## Equus caballus CRISP3 (Cysteine-rich secretory protein 3)

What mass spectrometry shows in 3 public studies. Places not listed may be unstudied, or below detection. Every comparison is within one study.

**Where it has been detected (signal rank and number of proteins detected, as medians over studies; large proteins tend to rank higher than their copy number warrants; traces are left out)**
- seminal plasma: no. 2 of 550 (1 study)
- blood serum: no. 35 of 66 (1 study)

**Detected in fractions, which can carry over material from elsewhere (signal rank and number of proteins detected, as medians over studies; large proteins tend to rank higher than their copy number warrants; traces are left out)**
- blood plasma, depleted of abundant proteins: no. 210 of 930 (1 study)